## High-protein versus control liquid meal in streptozotocin-diabetic mouse liver: amino acids

Insulin-deficient mice, made diabetic with streptozotocin, were fasted for 16 hours and then fed either a standard liquid diet or an isocaloric liquid diet enriched with a commercial protein supplement. Livers were taken two hours later. Free amino acids were measured by capillary electrophoresis time-of-flight mass spectrometry in cation mode.

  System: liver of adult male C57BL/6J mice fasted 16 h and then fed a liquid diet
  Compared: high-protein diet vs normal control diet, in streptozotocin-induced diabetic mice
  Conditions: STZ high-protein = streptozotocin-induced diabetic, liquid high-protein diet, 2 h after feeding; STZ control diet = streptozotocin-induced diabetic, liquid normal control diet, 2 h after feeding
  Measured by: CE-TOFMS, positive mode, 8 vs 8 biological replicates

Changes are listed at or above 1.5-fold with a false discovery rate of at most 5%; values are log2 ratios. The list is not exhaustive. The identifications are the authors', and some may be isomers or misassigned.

Of 20 compounds compared, 1 was higher and none lower in “STZ high-protein” than in “STZ control diet”.

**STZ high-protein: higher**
Valine: +0.6, 8/8 agree.

Valine clearly rises after the protein meal. Branched-chain amino acids are catabolised mainly outside the liver, so they can pass through and build up in plasma and tissue after a protein load.